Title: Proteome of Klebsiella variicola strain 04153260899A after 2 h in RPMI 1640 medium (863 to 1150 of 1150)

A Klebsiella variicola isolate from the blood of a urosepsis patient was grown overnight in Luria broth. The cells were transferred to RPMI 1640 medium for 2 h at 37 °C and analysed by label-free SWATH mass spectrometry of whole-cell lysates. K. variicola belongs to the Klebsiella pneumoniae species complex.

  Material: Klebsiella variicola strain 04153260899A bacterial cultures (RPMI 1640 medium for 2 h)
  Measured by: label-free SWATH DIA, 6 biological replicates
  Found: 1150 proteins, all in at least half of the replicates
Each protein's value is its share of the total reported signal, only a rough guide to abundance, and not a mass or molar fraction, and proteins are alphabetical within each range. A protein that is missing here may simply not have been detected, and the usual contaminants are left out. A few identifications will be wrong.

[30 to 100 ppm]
  aas, Bifunctional protein Aas [B5XUP2]
  aceA, isocitrate lyase [B5XYC8]
  argD, aspartate aminotransferase family protein [B5XN67]
  argH, Argininosuccinate lyase [B5XZ16]
  aroG, 3-deoxy-7-phosphoheptulonate synthase AroG [B5XZB3]
  aroH, 3-deoxy-7-phosphoheptulonate synthase AroH [B5XQE4]
  artJ, arginine ABC transporter substrate-binding protein [B5XYM4]
  ascG, LacI family DNA-binding transcriptional regulator [B5XV92]
  asnB, asparagine synthase B [B5XZP9]
  basR, two-component system response regulator PmrA [B5XYW9]
  cobM, cobalt-precorrin-4 methyltransferase [B5XUU5]
  cobT, nicotinate-nucleotide--dimethylbenzimidazole phosphoribosyltransferase [B5XUV7]
  cpdB, 2',3'-cyclic-nucleotide 2'-phosphodiesterase [B5Y2Z6]
  creD, cell envelope integrity protein CreD [B5Y259]
  csdE, cysteine desulfurase sulfur acceptor subunit CsdE [B5XUX5]
  cutC, PF03932 family protein CutC [B5XPZ4]
  cytR, DNA-binding transcriptional regulator CytR [B5XZ34]
  dacB, serine-type D-Ala-D-Ala carboxypeptidase [B5XSV9]
  ddc, aspartate aminotransferase family protein [B5XX69]
  degS, serine endoprotease DegS [B5XSR7]
  deoA, Thymidine phosphorylase [B5Y276]
  deoC, Deoxyribose-phosphate aldolase [B5Y277]
  exbB, biopolymer transporter ExbB [B5XU69]
  fdoH, formate dehydrogenase subunit beta [B5XZH7]
  fhuA, ferrichrome porin FhuA [B5Y1L8]
  folA, type 3 dihydrofolate reductase [B5Y1Z7]
  folC, bifunctional tetrahydrofolate synthase/dihydrofolate synthase [B5XNS2]
  folE, GTP cyclohydrolase 1 [B5XP57]
  fruA, PTS fructose transporter subunit IIBC [B5XP50]
  fruB, fused PTS fructose transporter subunit IIA/HPr protein [B5XP48]
  fumA, fumarate hydratase [B5XRE5]
  garR, 2-hydroxy-3-oxopropionate reductase [B5XT01]
  glgX, Glycogen debranching enzyme [B5XTQ8]
  glpD, glycerol-3-phosphate dehydrogenase [B5XTR3]
  gmk, guanylate kinase [B5XTE9]
  gph, phosphoglycolate phosphatase [B5XN55]
  gpmB, Probable phosphoglycerate mutase GpmB [B5Y264]
  gpsA, Glycerol-3-phosphate dehydrogenase [NAD(P)+] [B5XTJ2]
  gpt, Xanthine-guanine phosphoribosyltransferase [B5Y1E0]
  grxA, GrxA family glutaredoxin [B5XYN7]
  hemH, Ferrochelatase [B5Y0N2]
  hflX, GTPase HflX [B5Y331]
  hisB, bifunctional histidinol-phosphatase/imidazoleglycerol-phosphate dehydratase HisB [B5XPE5]
  hisF, Imidazole glycerol phosphate synthase subunit HisF [B5XPE2]
  hosA, MarR family transcriptional regulator [B5XV44]
  hrpA, ATP-dependent RNA helicase HrpA [B5XRI6]
  hscA, Chaperone protein HscA [B5XNK1]
  hutC, histidine utilization repressor [B5XZ81]
  KPK_0196, OmpA family lipoprotein [B5XN00]
  KPK_0520, lipid asymmetry maintenance protein MlaB [B5XSV0]
  KPK_0683, YgiW/YdeI family stress tolerance OB fold protein [B5XU58]
  KPK_0758, 2-octaprenyl-3-methyl-6-methoxy-1,4-benzoquinol hydroxylase [B5XUD2]
  KPK_0862, LacI family DNA-binding transcriptional regulator [B5XUN6]
  KPK_1214, protein lysine acetyltransferase [B5XVM5]
  KPK_1360, GNAT family acetyltransferase [B5XVR3]
  KPK_1538, Nucleoid-associated protein KPK_1538 [B5XP20]
  KPK_1557, fructuronate reductase [B5XP39]
  KPK_1610, iron-sulfur cluster carrier protein ApbC [B5XP90]
  KPK_1654, capsule assembly Wzi family protein [B5XT34]
  KPK_1725, adenosylhomocysteinase [B5XPI3]
  KPK_1815, L,D-transpeptidase [B5XPR6]
  KPK_1866, L-cystine ABC transporter ATP-binding protein YecC [B5XPW5]
  KPK_1883, DUF2766 domain-containing protein [B5XPX9]
  KPK_1933, DUF2511 domain-containing protein [B5XQ29]
  KPK_1940, PqiB family protein [B5XQ36]
  KPK_2157, Putative phosphoenolpyruvate synthase regulatory protein [B5XQE5]
  KPK_2162, FAD-binding oxidoreductase [B5XQF0]
  KPK_2239, amidohydrolase [B5XWB1]
  KPK_2328, NAD(P)-dependent alcohol dehydrogenase [B5XWJ8]
  KPK_2389, oxidoreductase [B5XWQ6]
  KPK_2885, carboxypeptidase M32 [B5XR88]
  KPK_2928, Re/Si-specific NAD(P)(+) transhydrogenase subunit beta [B5XRD1]
  KPK_3035, oxidoreductase [B5XRN7]
  KPK_3339, manganese catalase family protein [B5XSG4]
  KPK_3496, TetR/AcrR family transcriptional regulator [B5XXK8]
  KPK_3519, DUF1311 domain-containing protein [B5XXM8]
  KPK_3569, acylphosphatase [B5XY35]
  KPK_3786, efflux RND transporter permease subunit [B5XZ88]
  KPK_4024, efflux RND transporter permease subunit [B5Y037]
  KPK_4285, transcriptional regulator BolA [B5Y0U4]
  KPK_4303, Gfo/Idh/MocA family oxidoreductase [B5Y0W2]
  KPK_4601, ABC transporter ATP-binding protein [B5Y1Q1]
  KPK_4706, YgdI/YgdR family lipoprotein [B5Y206]
  KPK_4831, 4-hydroxyphenylacetate degradation bifunctional isomerase/decarboxylase [B5Y2C6]
  KPK_4848, porin [B5Y2E2]
  KPK_4996, 5-deoxy-glucuronate isomerase [B5Y2T1]
  KPK_5029, Cytoplasmic protein [B5Y2W3]
  KPK_5102, tRNA (adenosine(37)-N6)-threonylcarbamoyltransferase complex ATPase subunit type 1 TsaE [B5Y336]
  KPK_5136, DUF4156 domain-containing protein [B5Y367]
  KPK_5555, glycoside hydrolase [B5XZN5]
  ldcC, lysine decarboxylase LdcC [B5Y1I5]
  lepB, signal peptidase I [B5XNG9]
  leuB, 3-isopropylmalate dehydrogenase [B5Y1W3]
  lsrK, autoinducer-2 kinase [B5XTX9]
  mak, fructokinase [B5Y108]
  mdcD, biotin-independent malonate decarboxylase subunit beta [B5XRA0]
  mdoD, Glucans biosynthesis protein D [B5XWS2]
  menB, 1,4-dihydroxy-2-naphthoyl-CoA synthase [B5XNX2]
  metH, methionine synthase [B5XY19]
  metN, methionine ABC transporter ATP-binding protein MetN [B5Y1H2]
  minC, Probable septum site-determining protein MinC [B5XQ71]
  mipA, MipA/OmpV family protein [B5XS75]
  mltB, murein transglycosylase B [B5XVB0]
  mmuM, homocysteine S-methyltransferase [B5Y137]
  modE, molybdenum-dependent transcriptional regulator [B5XZA6]
  mrcA, peptidoglycan glycosyltransferase/peptidoglycan DD-transpeptidase MrcA [B5XTU0]
  msbB, lauroyl-Kdo(2)-lipid IV(A) myristoyltransferase [B5XQ10]
  msrA, Peptide methionine sulfoxide reductase MsrA [B5Y2Y3]
  msrP, protein-methionine-sulfoxide reductase catalytic subunit MsrP [B5XNE6]
  mukE, chromosome partition protein MukE [B5XY74]
  murE, UDP-N-acetylmuramoyl-L-alanyl-D-glutamate--2,6-diaminopimelate ligase [B5Y1V2]
  murI, Glutamate racemase [B5XZ09]
  nadC, carboxylating nicotinate-nucleotide diphosphorylase [B5Y1S9]
  nagA, N-acetylglucosamine-6-phosphate deacetylase [B5XZH0]
  nfsA, nitroreductase NfsA [B5XYN5]
  nqrF, NADH:ubiquinone reductase (Na(+)-transporting) subunit F [B5Y1E6]
  paaA, 1,2-phenylacetyl-CoA epoxidase subunit A [B5XRK2]
  paaH, 3-hydroxyacyl-CoA dehydrogenase [B5XRJ5]
  panC, Pantothenate synthetase [B5Y1P6]
  pcaR, IclR family transcriptional regulator [B5XRC0]
  pcnB, polynucleotide adenylyltransferase [B5Y1P3]
  pduA, propanediol utilization microcompartment protein PduA [B5XUT5]
  pduD, propanediol dehydratase medium subunit PduD [B5XUT2]
  pduG, diol dehydratase reactivase subunit alpha [B5XUT0]
  pduJ, propanediol utilization microcompartment protein PduA [B5XUS8]
  pduP, CoA-acylating propionaldehyde dehydrogenase PduP [B5XUS2]
  pdxH, pyridoxamine 5'-phosphate oxidase [B5XWN9]
  plsB, Glycerol-3-phosphate acyltransferase [B5XXZ1]
  plsC, 1-acylglycerol-3-phosphate O-acyltransferase [B5XU61]
  potF, spermidine/putrescine ABC transporter substrate-binding protein PotF [B5XYN2]
  ppnP, Pyrimidine/purine nucleoside phosphorylase [B5Y110]
  prfB, Peptide chain release factor 2 [B5XUF3]
  prfC, Peptide chain release factor 3 [B5Y282]
  proC, pyrroline-5-carboxylate reductase [B5Y116]
  proP, proline/glycine betaine transporter ProP [B5Y394]
  proX, proline/glycine betaine ABC transporter substrate-binding protein ProX [B5XVD2]
  pspA, phage shock protein PspA [B5XRW7]
  pth, Peptidyl-tRNA hydrolase [B5XW43]
  pxpA, 5-oxoprolinase subunit A [B5XZE1]
  pyrB, Aspartate carbamoyltransferase catalytic subunit [B5Y2U6]
  pyrC, Dihydroorotase [B5XXJ5]
  pyrF, Orotidine 5'-phosphate decarboxylase [B5XS09]
  queE, 7-carboxy-7-deazaguanine synthase QueE [B5XV22]
  rfaF, ADP-heptose--LPS heptosyltransferase RfaF [B5XTI1]
  rhlE, ATP-dependent RNA helicase RhlE [B5XYU4]
  ribD, bifunctional diaminohydroxyphosphoribosylaminopyrimidine deaminase/5-amino-6-(5-phosphoribosylamino)uracil reductase RibD [B5Y0X7]
  rimO, Ribosomal protein uS12 methylthiotransferase RimO [B5XYQ3]
  rluB, 23S rRNA pseudouridine(2605) synthase RluB [B5XS25]
  rluD, 23S rRNA pseudouridine(1911/1915/1917) synthase RluD [B5XVL9]
  rseA, anti-sigma-E factor RseA [B5XNG5]
  rseB, sigma-E factor regulatory protein RseB [B5XNG6]
  rsmA, Ribosomal RNA small subunit methyltransferase A [B5Y1Z4]
  secF, protein translocase subunit SecF [B5Y0Y3]
  seqA, replication initiation negative regulator SeqA [B5XZF5]
  solA, N-methyl-L-tryptophan oxidase [B5XXJ8]
  sppA, signal peptide peptidase SppA [B5XS66]
  stpA, DNA-binding protein StpA [B5XVE5]
  sufS, Cysteine desulfurase [B5XQH2]
  tesB, acyl-CoA thioesterase II [B5Y0S5]
  tgt, Queuine tRNA-ribosyltransferase [B5Y0Y6]
  tmk, Thymidylate kinase [B5XXH2]
  trmB, tRNA (guanosine(46)-N7)-methyltransferase TrmB [B5XU91]
  trpB, Tryptophan synthase beta chain [B5XT02]
  trpC, bifunctional indole-3-glycerol-phosphate synthase TrpC/phosphoribosylanthranilate isomerase TrpF [B5XS33]
  trpR, Trp operon repressor [B5Y266]
  truD, tRNA pseudouridine synthase D [B5XV36]
  tyrB, aromatic amino acid transaminase [B5XXX8]
  tyrR, transcriptional regulator TyrR [B5XRW1]
  ubiJ, SCP2 domain-containing protein [B5XYI0]
  ureG, Urease accessory protein UreG [B5XU24]
  uvrB, UvrABC system protein B [B5XYX2]
  uvrY, two-component system response regulator UvrY [B5XPW8]
  vdh, aldehyde dehydrogenase [B5XWV0]
  wzzE, ECA polysaccharide chain length modulation protein [B5XYY5]
  xylF, D-xylose ABC transporter substrate-binding protein [B5XMX9]
  yhjQ, cellulose biosynthesis protein BcsQ [B5XN24]
  yidA, sugar-phosphatase [B5XT55]
  yliI, PQQ-dependent sugar dehydrogenase [B5XYP9]

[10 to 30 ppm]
  actP, Cation/acetate symporter ActP [B5XXT7]
  amiC, N-acetylmuramoyl-L-alanine amidase [B5XUR3]
  chbB, PTS sugar transporter subunit IIB [B5XS38]
  cobH, cobalt-precorrin-8 methylmutase [B5XUU1]
  cobJ, precorrin-3B C(17)-methyltransferase [B5XUU7]
  corC, magnesium/cobalt transporter CorC [B5XZQ3]
  cspD, cold shock-like protein CspD [B5XYB3]
  cstA, carbon starvation protein CstA [B5XZX3]
  cyaY, Iron-sulfur cluster assembly protein CyaY [B5XYK9]
  dppF, ABC transporter ATP-binding protein [B5XN12]
  dsbC, bifunctional protein-disulfide isomerase/oxidoreductase DsbC [B5XUF1]
  eutM, ethanolamine utilization microcompartment protein EutM [B5XVP9]
  fadH, NADPH-dependent 2,4-dienoyl-CoA reductase [B5XTX8]
  fadL, long-chain fatty acid transporter FadL [B5XVV9]
  fadR, Fatty acid metabolism regulator protein [B5XQ79]
  fghA, S-formylglutathione hydrolase [B5XP56]
  fic, putative adenosine monophosphate-protein transferase Fic [B5XN65]
  fumB, class I fumarate hydratase [B5XRB2]
  glnE, Bifunctional glutamine synthetase adenylyltransferase/adenylyl-removing enzyme [B5XU39]
  glpE, Thiosulfate sulfurtransferase GlpE [B5XTR4]
  glpT, glycerol-3-phosphate transporter [B5XNY7]
  gmhA, Phosphoheptose isomerase [B5Y1F4]
  hutG, Formimidoylglutamase [B5XZ82]
  ilvB, thiamine pyrophosphate-binding protein [B5XT76]
  iscA, Iron-binding protein IscA [B5XNJ9]
  ispB, octaprenyl diphosphate synthase [B5XSV4]
  ispF, 2-C-methyl-D-erythritol 2,4-cyclodiphosphate synthase [B5XV35]
  KPK_0082, AsmA family protein [B5XTD1]
  KPK_0464, AsmA2 domain-containing protein [B5XNF4]
  KPK_0517, lipid asymmetry maintenance ABC transporter permease subunit MlaE [B5XSU7]
  KPK_1201, SMP-30/gluconolactonase/LRE family protein [B5XVL5]
  KPK_1496, nicotinamide mononucleotide deamidase-related protein YfaY [B5XNX9]
  KPK_1861, lipoprotein [B5XPW0]
  KPK_2529, ABC transporter substrate-binding protein [B5XX46]
  KPK_2981, efflux transporter outer membrane subunit [B5XRI3]
  KPK_3481, lipoprotein [B5XXJ3]
  KPK_3626, 30S ribosomal protein S12 methylthiotransferase accessory protein YcaO [B5XY90]
  KPK_3652, ATP-dependent endonuclease [B5XYB6]
  KPK_3715, ABC-F family ATPase [B5XYR9]
  KPK_3720, glycoside hydrolase family 1 protein [B5XYS4]
  KPK_3915, deaminated glutathione amidase [B5XZS8]
  KPK_3980, sugar-binding transcriptional regulator [B5XZZ3]
  KPK_4026, cation-transporting P-type ATPase [B5Y039]
  KPK_4092, lysine decarboxylase CadA [B5Y0A4]
  KPK_4209, SDR family oxidoreductase [B5Y0L8]
  KPK_4520, D-glycero-beta-D-manno-heptose 1,7-bisphosphate 7-phosphatase [B5Y1H1]
  KPK_4808, SIS domain-containing protein [B5Y2A3]
  KPK_4994, 5-dehydro-2-deoxygluconokinase [B5Y2S9]
  KPK_5048, autotransporter assembly complex protein TamA [B5Y2Y2]
  KPK_5212, extracellular solute-binding protein [B5XXV6]
  leuA, 2-isopropylmalate synthase [B5Y1W2]
  lolA, Outer-membrane lipoprotein carrier protein [B5XYA1]
  mrkF, type 1 fimbrial protein [B5XUK5]
  murG, UDP-N-acetylglucosamine--N-acetylmuramyl-(pentapeptide) pyrophosphoryl-undecaprenol N-acetylglucosamine transferase [B5Y1U7]
  nadR, multifunctional transcriptional regulator/nicotinamide-nucleotide adenylyltransferase/ribosylnicotinamide kinase NadR [B5Y269]
  nagC, ROK family transcriptional regulator [B5XZH1]
  nfo, Probable endonuclease 4 [B5XP51]
  npdA, NAD-dependent protein deacylase [B5XMU5]
  nqrC, Na(+)-translocating NADH-quinone reductase subunit C [B5Y1E9]
  orn, oligoribonuclease [B5Y340]
  osmB, osmotically-inducible lipoprotein OsmB [B5XS07]
  otsB, trehalose-phosphatase [B5XPY7]
  panD, aspartate 1-decarboxylase [B5Y1P7]
  pcp, Pyrrolidone-carboxylate peptidase [B5XZE0]
  pduL, phosphate propanoyltransferase [B5XUS6]
  pNaS, Na/Pi cotransporter family protein [B5XY18]
  potD, spermidine/putrescine ABC transporter substrate-binding protein PotD [B5XSP6]
  ptrA, pitrilysin [B5XUQ8]
  queF, NADPH-dependent 7-cyano-7-deazaguanine reductase [B5XV05]
  rapA, RNA polymerase-associated protein RapA [B5Y1Y4]
  rapZ, RNase adapter protein RapZ [B5XST6]
  rfaC, lipopolysaccharide heptosyltransferase RfaC [B5XTI0]
  rihA, Pyrimidine-specific ribonucleoside hydrolase RihA [B5XWV7]
  rlmL, Ribosomal RNA large subunit methyltransferase K/L [B5XY56]
  rpoN, RNA polymerase factor sigma-54 [B5XST9]
  rsmG, Ribosomal RNA small subunit methyltransferase G [B5XZL6]
  rsmH, Ribosomal RNA small subunit methyltransferase H [B5Y1V5]
  ruvB, Holliday junction branch migration complex subunit RuvB [B5XQ05]
  selA, L-seryl-tRNA(Sec) selenium transferase [B5XMW1]
  sufI, cell division protein FtsP [B5XU62]
  tas, NADP(H)-dependent aldo-keto reductase [B5XUP4]
  treR, HTH-type transcriptional regulator TreR [B5Y2V0]
  trmA, tRNA/tmRNA (uracil-C(5))-methyltransferase [B5XZ11]
  ubiD, 3-octaprenyl-4-hydroxybenzoate carboxy-lyase [B5XYH3]
  uraH, hydroxyisourate hydrolase [B5Y0B9]
  uspC, universal stress protein UspC [B5XPY9]
  uxaC, Uronate isomerase [B5XTW7]
  wecC, UDP-N-acetyl-D-mannosamine dehydrogenase [B5XYY3]
  wecE, dTDP-4-amino-4,6-dideoxygalactose transaminase [B5XYX9]
  ybbN, co-chaperone YbbN [B5Y0L9]

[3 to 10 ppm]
  amiB, N-acetylmuramoyl-L-alanine amidase AmiB [B5Y335]
  argF, ornithine carbamoyltransferase [B5Y2U4]
  budC, (S)-acetoin forming diacetyl reductase [B5XWD9]
  cobI, cobalt-factor II C(20)-methyltransferase [B5XUV0]
  fucI, L-fucose isomerase [B5XUY5]
  guaC, GMP reductase [B5Y1T3]
  helD, DNA helicase IV [B5XY42]
  KPK_0213, cellulose biosynthesis cyclic di-GMP-binding regulatory protein BcsB [B5XN16]
  KPK_1681, glycosyltransferase family 1 protein [B5XPD9]
  KPK_1868, DUF2594 family protein [B5XPW7]
  KPK_4616, DUF3300 domain-containing protein [B5Y1R6]
  KPK_4998, inosose isomerase [B5Y2T3]
  KPK_5061, YtfJ family protein [B5Y2Z4]
  KPK_5359, Rpn family recombination-promoting nuclease/putative transposase [B5XYJ6]
  ldcA, muramoyltetrapeptide carboxypeptidase [B5XQ84]
  pduK, BMC domain-containing protein [B5XUS7]
  pduS, electron transport complex protein RnfC [B5XUS0]
  phrB, deoxyribodipyrimidine photo-lyase [B5XZE6]
  thyA, thymidylate synthase [B5XUQ2]

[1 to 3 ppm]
  KPK_5265, DUF3811 domain-containing protein [B5XY08]